## CTTN Cortactin, Chlorocebus sabaeus

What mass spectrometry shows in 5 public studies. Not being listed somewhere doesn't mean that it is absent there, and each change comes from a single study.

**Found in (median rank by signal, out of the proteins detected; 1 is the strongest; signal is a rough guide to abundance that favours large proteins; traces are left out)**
Vero E6 cells — no. 190 of 5100 (2 studies, 75 to 300)
Vero E6 cells (Chlorocebus sabaeus with Severe acute respiratory syndrome coronavirus 2) — no. 300 of 4300 (4 studies, 78 to 530)
COS-7 cells — no. 640 of 7900 (1 study)